## Rbm13 Protein MAK16 homolog, Drosophila melanogaster

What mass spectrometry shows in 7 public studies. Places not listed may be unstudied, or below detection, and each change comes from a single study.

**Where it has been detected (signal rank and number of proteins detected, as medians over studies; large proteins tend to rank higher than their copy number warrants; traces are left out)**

S2R+ cells — #2900 of 4200 (1 study)
prepupa — #4100 of 6900 (1 study)

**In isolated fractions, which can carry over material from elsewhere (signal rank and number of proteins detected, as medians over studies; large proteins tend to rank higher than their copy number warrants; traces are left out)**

Kc167 cells, nucleus — #240 of 3600 (1 study)
L2-4 cells, final pellet — #360 of 3300 (1 study)
embryo, nucleus — #710 of 3600 (1 study)

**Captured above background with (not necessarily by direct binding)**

H2A.Z-FlagHA pull-down vs control pull-down [anti-FLAG pull-downs from Drosophila melanogaster ovaries]: quantified only in H2A.Z bait (n=3)

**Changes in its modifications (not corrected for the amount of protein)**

K139 SUMOylation (diGly remnant on lysine) (Q9W3B2): 6xHis-SUMO-TR pull-down vs wild-type control pull-down [ovaries of adult Drosophila melanogaster, Ni-affinity purified and K-GG enriched]: quantified only in His-SUMO (n=3)